Title: Astrotactin-1 (ASTN1), Homo sapiens

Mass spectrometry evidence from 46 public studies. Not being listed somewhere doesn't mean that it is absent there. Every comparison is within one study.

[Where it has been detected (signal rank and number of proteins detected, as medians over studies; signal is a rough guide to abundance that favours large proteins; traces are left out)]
- prefrontal cortex | #1600 of 8500 (1 study)
- hippocampal graft (Homo sapiens with Mus musculus) | #1600 of 7600 (1 study)
- premotor cortex | #1500 of 3700 (1 study)
- diffuse intrinsic pontine glioma cells | #1700 of 4100 (1 study)
- cerebral cortex | #2100 of 5600 (3 studies, 1900 to 2900)
- iPSC-derived cortical neurons | #2100 of 5500 (2 studies, 1100 to 3200)
- temporal cortex | #2300 of 4800 (2 studies, 2000 to 2500)
- white matter | #2800 of 6900 (1 study)
- olfactory bulb | #1900 of 2700 (1 study)
- middle temporal gyrus | #2000 of 3200 (1 study)
- cortical organoids | #2600 of 5500 (2 studies, 2400 to 2900)
- iPSC-derived neural cells | #3300 of 8300 (1 study)
- CA1 region of hippocampus | #2600 of 5300 (1 study)
- brain | #2600 of 5100 (3 studies, 2000 to 3200)
- hippocampus | #2300 of 4200 (3 studies, 1800 to 2400)
- frontal cortex | #2400 of 4100 (3 studies, 1600 to 4500)
- occipital cortex | #2300 of 3800 (1 study)
- entorhinal cortex | #2600 of 4800 (1 study)
- iPSC-derived astrocytes | #3000 of 6100 (2 studies, 2500 to 3600)
- AGS cells | #2800 of 5200 (2 studies, 2700 to 3000)
- sensorimotor cortex | #2200 of 3200 (1 study)
- iPSC-derived neurons | #3500 of 7500 (2 studies, 3400 to 3700)
- dentate gyrus | #3100 of 4900 (1 study)
- cerebral organoids | #3800 of 6800 (3 studies, 3800 to 4000)
- iPSC-derived dopaminergic neurons | #5000 of 8800 (1 study)
- iPSC-derived cardiomyocytes | #7600 of 11000 (1 study)

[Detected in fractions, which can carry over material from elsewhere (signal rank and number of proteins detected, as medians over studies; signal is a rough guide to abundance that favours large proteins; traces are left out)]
- angular gyrus, sarkosyl-insoluble fraction | #1600 of 7500 (1 study)

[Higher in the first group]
- cortical organoids (IDMA medium) vs undifferentiated iPSCs — 10-week cortical organoids differentiated from human induced pluripotent stem cells vs human induced pluripotent stem cells (UCLiOO017-A-1 line) — quantified only in IDMA organoid (n=3)
- cortical organoids (BrainPhys medium) vs undifferentiated iPSCs — 10-week cortical organoids differentiated from human induced pluripotent stem cells vs human induced pluripotent stem cells (UCLiOO017-A-1 line) — quantified only in BrainPhys organoid (n=3)
- 14 days of differentiation (PBS) vs undifferentiated — human neural stem cells differentiated in culture for 14 days vs human neural stem cells in culture — 2.3x (n=3)
- doxycycline-induced SPG7 E409Q vs uninduced (DMSO) — human HEK cells with inducible His-tagged SPG7 — 1.5x (n=5)
- Ngn2-induced neurons (18 days) vs hiPSCs — human hiPSC-derived Ngn2-induced neurons vs human hiPSCs — 2.9x (n=2)
- day 12 vs day 0 of neuronal differentiation — H9 human embryonic stem cells differentiating into induced neurons by NGN2 induction — 1.3x (n=2)
- day 15 vs day 9 of differentiation — human iPSC-derived NGN2-induced glial-free excitatory neurons (igNeurons) differentiated from iPSCs — 3.3x (n=3)
- day 40 neurons vs undifferentiated iPSCs — human iPSC-derived NGN2-induced glial-free excitatory neurons (igNeurons) differentiated from iPSCs — 13x (n=3)
- day 7 of neuronal induction vs undifferentiated iPSCs — human iPSC-derived cells carrying doxycycline-inducible NGN2, cultured feeder-free — 2.8x (n=3)
- day 14 of neuronal induction vs undifferentiated iPSCs — human iPSC-derived cells carrying doxycycline-inducible NGN2, cultured feeder-free — 5.4x (n=3)
- day 7 of neuronal differentiation vs undifferentiated iPSCs — human KOLF2.1J iPSCs differentiated into neurons in culture — 1.7x (n=5)
- day 10 of neuronal differentiation vs undifferentiated iPSCs — human KOLF2.1J iPSCs differentiated into neurons in culture — 2.6x (n=5)
- day 14 of neuronal differentiation vs undifferentiated iPSCs — human KOLF2.1J iPSCs differentiated into neurons in culture — 4.3x (n=5)
- day 21 of neuronal differentiation vs undifferentiated iPSCs — human KOLF2.1J iPSCs differentiated into neurons in culture — 8.4x (n=5)
- day 28 of neuronal differentiation vs undifferentiated iPSCs — human KOLF2.1J iPSCs differentiated into neurons in culture — 9.1x (n=5)
- day 15 of differentiation vs day 0, wild type — human LUHMES cells differentiated towards neurons in culture — quantified only in WT day 15 (n=3)

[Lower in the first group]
- prototypic OROV BeAn infection vs mock — brain organoids derived from human induced pluripotent stem cells — 1.7x (n=3)
- H1N1 (MOI 5, 5 days) vs mock infection — human iPSC-derived (KOLF2.1J) neurons differentiated for 21 days — 1.6x (n=3)
- HSV-1 (MOI 0.1, 5 days) vs mock infection — human iPSC-derived (KOLF2.1J) neurons differentiated for 21 days — 3.4x (n=3)
- HSV-1 (MOI 1, 5 days) vs mock infection — human iPSC-derived (KOLF2.1J) neurons differentiated for 21 days — 3.9x (n=3)
- HSV-1 (MOI 5, 5 days) vs mock infection — human iPSC-derived (KOLF2.1J) neurons differentiated for 21 days — 3.1x (n=3)

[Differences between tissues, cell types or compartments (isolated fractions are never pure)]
- density fraction 8 vs fraction 1 — extracellular vesicles isolated by density gradient from postmortem brain tissue of individuals with Alzheimer's disease — 3.8x lower (n=5)
- isolated cerebral vessels vs bulk cortical tissue — cortical brain tissue of healthy adult humans — 2.7x lower (n=4)